# NRPB11 – DNA-directed RNA polymerases II, IV and V subunit 11, Arabidopsis thaliana

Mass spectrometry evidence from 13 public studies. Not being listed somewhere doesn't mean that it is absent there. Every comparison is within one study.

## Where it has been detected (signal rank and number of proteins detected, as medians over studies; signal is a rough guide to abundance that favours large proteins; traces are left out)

  whole plant: #1700 of 7700 (2 studies, 140 to 3300)
  cultured cells: #2100 of 5100 (2 studies, 2100 to 2200)
  seed: #2900 of 7800 (1 study)
  seedling: #3000 of 5000 (5 studies, 1200 to 3700)

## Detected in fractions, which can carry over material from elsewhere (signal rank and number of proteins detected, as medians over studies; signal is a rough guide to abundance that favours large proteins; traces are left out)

  cell suspension culture, soluble fraction: #1100 of 6000 (1 study)
  seed, monosomes: #1900 of 6300 (1 study)

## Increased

  imbibed (48 h) vs freshly harvested seeds, polysomal fraction [seeds of Arabidopsis thaliana accession Col-0]: 10x (n=3)

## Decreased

  imbibed (48 h) vs after-ripened seeds, monosomal fraction [seeds of Arabidopsis thaliana accession Cvi-0]: 4.5x (n=3)
  Cvi-0 vs Col-0, imbibed seeds, monosomal fraction [seeds of Arabidopsis thaliana accession Cvi-0 vs seeds of Arabidopsis thaliana accession Col-0]: 5x (n=3)
  carbon starvation vs control with carbon, in atg5 knockout [Arabidopsis thaliana plants]: 2.1x (n=4)
  carbon starvation vs control with carbon, in atg7 knockout [Arabidopsis thaliana plants]: 2.1x (n=4)
  carbon starvation vs control with carbon, in atg8 nine-gene mutant [Arabidopsis thaliana plants]: 2.4x (n=4)

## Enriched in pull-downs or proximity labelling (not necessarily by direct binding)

  NRPD1-3xFLAG pull-down vs nrpd1-3 mutant without tag [anti-FLAG pull-downs from flowers of Arabidopsis thaliana]: quantified only in NRPD1 WT (n=3)